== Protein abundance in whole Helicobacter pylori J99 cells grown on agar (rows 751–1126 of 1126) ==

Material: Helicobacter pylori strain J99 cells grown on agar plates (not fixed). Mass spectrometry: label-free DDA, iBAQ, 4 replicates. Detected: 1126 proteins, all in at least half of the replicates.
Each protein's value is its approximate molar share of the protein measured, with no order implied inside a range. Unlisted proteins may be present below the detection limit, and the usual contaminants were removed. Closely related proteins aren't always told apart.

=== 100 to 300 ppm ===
cmoB – tRNA U34 carboxymethyltransferase
cobB – NAD-dependent protein deacylase
fixQ – Cytochrome oxidase (CBB3-TYPE)
fliG – Flagellar motor switch protein FliG
fliM – Flagellar motor switch protein FliM
jhp_0169 – Putative
jhp_0255 – Putative
jhp_0533 – Putative Fe(2+) transport protein A
jhp_0857 – Outer membrane protein
jhp_0877 – SODIUM/ALANINE SYMPORTER
jhp_1352 – Uncharacterized RNA pseudouridine synthase jhp_1352
psd – Phosphatidylserine decarboxylase proenzyme
queD – 6-carboxy-5,6,7,8-tetrahydropterin synthase
rppH – RNA pyrophosphohydrolase
rsmE – Ribosomal RNA small subunit methyltransferase E
tgt – Queuine tRNA-ribosyltransferase
tonB_1 – SIDEROPHORE-MEDIATED IRON TRANSPORT PROTEIN
tyrA – prephenate dehydrogenase
uvrA – UvrABC system protein A

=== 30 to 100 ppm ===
amiA – N-acetylmuramoyl-L-alanine amidase
ansA – Probable L-asparaginase
aroC – Chorismate synthase
aroK – Shikimate kinase
atoE – Short-chain fatty acids transporter
bioA – Adenosylmethionine-8-amino-7-oxononanoate aminotransferase
cagG – Cag island protein
clpA – Chaperone protein ClpB
cmoA – Carboxy-S-adenosyl-L-methionine synthase
coaE – Dephospho-CoA kinase
coaX – Type III pantothenate kinase
copA – Copper-transporting ATPase
csrA – Translational regulator CsrA
cysE – Serine acetyltransferase
czcA_1 – Cation efflux system protein
czcB_1 – Cation efflux system protein
dfp – Coenzyme A biosynthesis bifunctional protein CoaBC
dnaA – Chromosomal replication initiator protein DnaA
dxr – 1-deoxy-D-xylulose 5-phosphate reductoisomerase
era – GTPase Era
feoB – Fe(2+) transporter FeoB
flgE – Flagellar hook protein FlgE
fliA – RNA POLYMERASE SIGMA FACTOR (Sigma 28)
fliD – Flagellar hook-associated protein 2
fliE – Flagellar hook-basal body complex protein FliE
fliI – Flagellum-specific ATP synthase
fliN – Flagellar motor switch protein FliN
fliS – Flagellar secretion chaperone FliS
folC – FOLYLPOLYGLUTAMATE SYNTHASE
folK – 2-amino-4-hydroxy-6-hydroxymethyldihydropteridine pyrophosphokinase
ftsH_1 – ATP-DEPENDENT ZINC METALLOPEPTIDASE
ftsK – DNA translocase FtsK
glpC – Glycolate oxidase iron-sulfur subunit
gltS – Sodium/glutamate symporter
gmhB – D-glycero-beta-D-manno-heptose-1,7-bisphosphate 7-phosphatase
hemH – Ferrochelatase
holB – DNA poymerase III subunit delta
hsdR_2 – Type I restriction enzyme endonuclease subunit
hsdR_3 – Type I restriction enzyme endonuclease subunit
hsdS_2 – TYPE I RESTRICTIONENZYME (SPECIFICITY SUBUNIT)
hsdS_3a – TYPE I RESTRICTION ENZYME (SPECIFICITY SUBUNIT)
hsdS_4 – TYPE I RESTRICTION ENZYME (SPECIFICITY SUBUNIT)
htpX – Protease HtpX homolog
hyaD – Hydrogenase expression/formation protein
hypD – Hydrogenase expression/formation protein
ispA – GERANYLTRANSTRANSFERASE
ispDF – Bifunctional enzyme IspD/IspF
jhp_0016 – Putative
jhp_0021 – Outer membrane protein
jhp_0027 – Universal stress protein Jhp_0027
jhp_0046 – TYPE II restriction enzyme
jhp_0074 – Putative
jhp_0104 – Putative
jhp_0109 – UPF0026 protein jhp_0109
jhp_0151 – histidine kinase
jhp_0175 – UPF0114 protein jhp_0175
jhp_0200 – Transporter
jhp_0219 – Putative
jhp_0234 – Putative
jhp_0235 – ABC transporter, ATP-binding protein
jhp_0258 – Putative
jhp_0276 – chorismate mutase
jhp_0277 – Putative
jhp_0289 – Putative
jhp_0296 – Putative
jhp_0316 – Putative
jhp_0319 – Putative
jhp_0320 – Putative
jhp_0368 – Putative
jhp_0369 – Putative
jhp_0370 – Putative
jhp_0380 – Uncharacterized metallophosphoesterase jhp_0380
jhp_0396 – Putative
jhp_0399 – TRANSCRIPTIONAL REGULATOR
jhp_0439 – Outer membrane protein
jhp_0442 – PUTATIVE POTASSIUM CHANNEL PROTEIN
jhp_0468 – beta-lactamase
jhp_0502 – Putative
jhp_0525 – Putative
jhp_0530 – Putative
jhp_0534 – Putative
jhp_0540 – Putative
jhp_0542 – Putative
jhp_0544 – PENICILLIN-BINDING PROTEIN
jhp_0545 – 8-amino-7-oxononanoate synthase
jhp_0549 – ENDONUCLEASE III
jhp_0563 – Lipopolysaccharide biosynthesis protein
jhp_0566 – Putative
jhp_0590 – LYTIC MUREIN TRANSGLYCOSYLASE
jhp_0592 – Putative
jhp_0595 – Putative
jhp_0605 – Putative
jhp_0612 – Putative
jhp_0629 – Methyltransferase
jhp_0634 – Outer membrane protein
jhp_0649 – Outer membrane protein
jhp_0653 – Abc transporter, ATP-binding protein
jhp_0678 – HIT FAMILY PROTEIN
jhp_0686 – Putative
jhp_0691 – Putative
jhp_0692 – Putative
jhp_0718 – Putative
jhp_0719 – Outer membrane protein
jhp_0724 – Putative
jhp_0725 – Outer membrane protein
jhp_0728 – Putative
jhp_0746 – Putative
jhp_0777 – Outer membrane protein
jhp_0788 – Putative
jhp_0802 – Putative
jhp_0843 – Basal-body rod modification protein FlgD
jhp_0850 – Outer membrane protein
jhp_0890 – Uncharacterized RNA pseudouridine synthase jhp_0890
jhp_0893 – GTP cyclohydrolase 1 type 2
jhp_0905 – Putative
jhp_0933 – Putative
jhp_0964 – Putative
jhp_0986 – Pyridoxal phosphate homeostasis protein
jhp_0995 – Uncharacterized protein jhp_0995
jhp_1008 – Outer membrane protein
jhp_1015 – UDP-4-amino-4,6-dideoxy-N-acetyl-beta-L-altrosamine transaminase
jhp_1032 – Lipopolysaccharide biosynthesis protein
jhp_1049 – Putative
jhp_1050 – Cytosine-specific methyltransferase
jhp_1051 – Putative
jhp_1057 – Putative biopolymer transport protein ExbD-like 1
jhp_1068 – BIOTIN ACTIVATION PROTEIN
jhp_1098 – Probable ABC transporter ATP-binding protein PEB1C
jhp_1106 – Nucleoside permease
jhp_1117 – Motility protein
jhp_1129 – Abc transporter, ATP-binding protein
jhp_1151 – Putative
jhp_1197 – Putative
jhp_1283 – TRANSCRIPTIONAL REGULATOR
jhp_1319 – Putative
jhp_1348 – Putative
jhp_1359 – Putative
jhp_1364 – TYPE II RESTRICTION ENZYME
jhp_1379 – Putative
jhp_1380 – Putative
jhp_1384 – Putative phosphate permease jhp_1384
jhp_1386 – Putative
jhp_1397 – Putative
jhp_1435 – Putative
jhp_1441 – Putative
jhp_1456 – Putative
jhp_1478 – 3-deoxy-D-manno-octulosonate 8-phosphate phosphatase KdsC
kdsB – 3-deoxy-manno-octulosonate cytidylyltransferase
lldP_2 – L-lactate permease
minC – Probable septum site-determining protein MinC
minE – Cell division topological specificity factor
moeB – MOLYBDOPTERIN-SYNTHASE SULFURYLASE
motB – Motility protein B
msbA – Multi-drug resistance protein
murB – UDP-N-acetylenolpyruvoylglucosamine reductase
murD – UDP-N-acetylmuramoylalanine--D-glutamate ligase
murE – UDP-N-acetylmuramoyl-L-alanyl-D-glutamate--2,6-diaminopimelate ligase
murF – D-ALANYL-D-ALANINE-ADDING ENZYME
mutS2 – Endonuclease MutS2
nixA – High-affinity nickel-transport protein NixA
nuoL – NADH oxidoreductase I
nuoN – NADH-quinone oxidoreductase subunit N
orf16 – Cag island protein
panD – Aspartate 1-decarboxylase
polA – DNA polymerase I
prfA – Peptide chain release factor 1
proC – Pyrroline-5-carboxylate reductase
pth – Peptidyl-tRNA hydrolase
queA – S-adenosylmethionine:tRNA ribosyltransferase-isomerase
queE – 7-carboxy-7-deazaguanine synthase
queH – Epoxyqueuosine reductase QueH
radA – DNA repair protein RadA
rbfA – Ribosome-binding factor A
recN – DNA repair protein RecN
rep – DNA 3'-5' helicase
rlmH – Ribosomal RNA large subunit methyltransferase H
rlmN – Dual-specificity RNA methyltransferase RlmN
rnc – Ribonuclease 3
rpmG – Large ribosomal subunit protein bL33
rpsT – Small ribosomal subunit protein bS20
rsmG – Ribosomal RNA small subunit methyltransferase G
rsmI – Ribosomal RNA small subunit methyltransferase I
ruvA – Holliday junction branch migration complex subunit RuvA
sdaC – L-serine transporter, similar to E. coli nhaB
serB – Phosphoserine phosphatase
smpB – SsrA-binding protein
tatA – Sec-independent protein translocase protein TatA
tatB – Sec-independent protein translocase protein TatB
tmk – Thymidylate kinase
trmB – tRNA (guanine-N(7)-)-methyltransferase
trmD – tRNA (guanine-N(1)-)-methyltransferase
trpD – Anthranilate phosphoribosyltransferase
trpE – Anthranilate synthase component 1
trpG – Anthranilate synthase component 2
truD – tRNA pseudouridine synthase D
tsaD – tRNA N6-adenosine threonylcarbamoyltransferase
uppS – Isoprenyl transferase
vacA – Vacuolating cytotoxin autotransporter
vdlC – Probable short-chain type dehydrogenase/reductase VdlC
virB11_2 – DNA transfer protein
waaC – Lipopolysaccharide heptosyltransferase 1
waaF – lipopolysaccharide heptosyltransferase II

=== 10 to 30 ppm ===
bioD – ATP-dependent dethiobiotin synthetase BioD
cagH – Cag island protein
comB1 – DNA transformation competancy
flaG – FLAGELLAR BIOSYNTHESIS PROTEIN
flgI – Flagellar P-ring protein
flhA – Flagellar biosynthesis protein FlhA
frpB_2 – IRON-REGULATED OUTER MEMBRANE PROTEIN
hyaC – Hydrogenase, cytochrome subunit
hypC – Hydrogenase expression/formation protein
imp – Role in outermembrane permeability
jhp_0032 – Putative
jhp_0045 – site-specific DNA-methyltransferase (adenine-specific)
jhp_0049 – Putative
jhp_0106 – Putative
jhp_0144 – Putative
jhp_0147 – Lipopolysaccharide biosynthesis protein
jhp_0176 – Uncharacterized protein jhp_0176
jhp_0241 – Putative
jhp_0242 – Putative zinc metalloprotease jhp_0242
jhp_0256 – Putative
jhp_0257 – Putative
jhp_0324 – Putative
jhp_0340 – Putative
jhp_0349 – Putative
jhp_0361 – Putative
jhp_0374 – Putative
jhp_0401 – Putative
jhp_0408 – Putative
jhp_0417 – Putative
jhp_0433 – TYPE II DNA MODIFICATION ENZYME (METHYLTRANSFERASE)
jhp_0435 – Cytosine-specific methyltransferase
jhp_0510 – Putative
jhp_0562 – Lipopolysaccharide biosynthesis protein
jhp_0571 – Beta-lactamase
jhp_0578 – Putative
jhp_0613 – site-specific DNA-methyltransferase (adenine-specific)
jhp_0647 – Putative
jhp_0650 – Putative
jhp_0654 – tRNA threonylcarbamoyladenosine biosynthesis protein TsaE
jhp_0663 – Outer membrane protein
jhp_0676 – Putative
jhp_0682 – Uncharacterized RNA pseudouridine synthase jhp_0682
jhp_0698 – 5-formyltetrahydrofolate cyclo-ligase
jhp_0753 – Putative
jhp_0757 – Osmoprotection binding protein
jhp_0758 – Osmoprotection ATP-binding protein
jhp_0762 – UPF0102 protein jhp_0762
jhp_0772 – Putative
jhp_0820 – Lipopolysaccharide biosynthesis protein
jhp_0844 – FLAGELLAR BASAL-BODY/ROD/HOOKPROTEIN
jhp_0932 – Putative
jhp_0950 – Putative
jhp_0961 – Putative
jhp_0997 – Putative
jhp_1014 – Putative
jhp_1113 – Putative
jhp_1137 – Putative
jhp_1168 – Protein jhp_1168
jhp_1271 – Methyltransferase
jhp_1311 – Lipopolysaccharide biosynthesis protein
jhp_1370 – Flagella basal body P-ring formation protein FlgA
jhp_1372 – Putative
jhp_1429 – ZINC-DEPENDENT ALCOHOL DEHYDROGENASE
jhp_1438 – DNA POLYMERASE III
jhp_1464 – PENICILLIN-BINDING PROTEIN
lnt – Apolipoprotein N-acyltransferase
lpxC – UDP-3-O-acyl-N-acetylglucosamine deacetylase
lpxK – Tetraacyldisaccharide 4'-kinase
mfd – Transcription-repair-coupling factor
miaA – tRNA dimethylallyltransferase
mltG – Endolytic murein transglycosylase
moaA – GTP 3',8-cyclase
moaC – Cyclic pyranopterin monophosphate synthase
mqnA – Chorismate dehydratase
mutY – Adenine DNA glycosylase
nadE – NH(3)-dependent NAD(+) synthetase
nadK – NAD kinase
orf18 – Cag island protein
pabB – p-AMINOBENZOATE SYNTHETASE
pflA – FLAGELLAR FUNCTIONAL PROTEIN
priA – Replication restart protein PriA
recG – ATP-dependent DNA helicase RecG
recJ – Single-stranded-DNA-specific exonuclease RecJ
recR – Recombination protein RecR
rpoN – RNA polymerase sigma-54 factor
rsmH – Ribosomal RNA small subunit methyltransferase H
thiD – Hydroxymethylpyrimidine/phosphomethylpyrimidine kinase
thiE – Thiamine-phosphate synthase
ung – Uracil-DNA glycosylase
uvrC – UvrABC system protein C
virB4_1 – DNA transfer protein
waaA – 3-deoxy-D-manno-octulosonic acid transferase
wecA – UNDECAPRENYL-PHOSPHATE-ALPHA-N-ACETYLGLUCOSAMINYLTRANSFERASE
xseA – Exodeoxyribonuclease 7 large subunit
ybeY – Endoribonuclease YbeY

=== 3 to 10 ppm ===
aroE – Shikimate dehydrogenase (NADP(+))
cagI – Cag island protein
comB2 – DNA transformation compentancy
comB3 – DNA transformation compentancy
dcuA – C4-dicarboxylate transporter DcuA
dnaG – DNA primase
fixI – Copper-transporting ATPase
fucT – Alpha-(1,3)-fucosyltransferase
hemD – Uroporphyrinogen-III synthase
hrcA – Heat-inducible transcription repressor HrcA
jhp_0020 – Putative
jhp_0043 – Methyltransferase
jhp_0091 – Methyl-accepting chemotaxis protein (MCP)
jhp_0131 – Putative
jhp_0146 – Putative
jhp_0164 – Restriction enzyme
jhp_0274 – Vacuolating cytotoxin (VacA) paralog
jhp_0300 – Abc transporter, ATP-binding protein
jhp_0385 – Putative
jhp_0462 – Putative
jhp_0547 – Secretion/efflux abc transporter, ATP-binding protein
jhp_0687 – Putative
jhp_0748 – Putative
jhp_0842 – Putative
jhp_0939 – Putative
jhp_0987 – Putative
jhp_0998 – Putative
jhp_1045 – beta-lactamase
jhp_1070 – Putative
jhp_1171 – Putative
jhp_1173 – Putative
jhp_1241 – Putative
jhp_1246 – Putative
jhp_1270 – type II site-specific deoxyribonuclease
jhp_1282 – histidine kinase
jhp_1286 – Putative
jhp_1455 – Putative
jhp_1463 – Putative
jhp_1476 – Putative
kefB – GLUTATHIONE-REGULATED POTASSIUM-EFFLUX SYSTEM PROTEIN
lpxB – Lipid-A-disaccharide synthase
lpxF – Lipid A 4'-phosphatase
modA – Molybdate ABC transporter, periplasmic-binding protein
pcnB – POLYNUCLEOTIDE ADENYLYLTRANSFERASE
phnA – ALKYLPHOSPHONATE UPTAKE PROTEIN
ribF – Riboflavin biosynthesis protein
topA_3 – DNA topoisomerase
uvrB – UvrABC system protein B

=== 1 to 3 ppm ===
flgK – Flagellar hook-associated protein 1
flgL – FLAGELLAR-HOOK ASSOCIATED PROTEIN 3 (HAP3)
flhB – Flagellar biosynthetic protein FlhB
flhB_2 – FLAGELLAR BIOSYNTHESIS PROTEIN
hlyA – Hemolysin
jhp_0556 – Vacuolating cytotoxin (VacA) paralog
jhp_1044 – Putative
jhp_1156 – Putative
jhp_1430 – Putative
jhp_1473 – PENICILLIN-BINDING PROTEIN
xerH – Tyrosine recombinase XerH

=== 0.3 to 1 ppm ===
modC – Molybdate ABC transporter, ATP-binding protein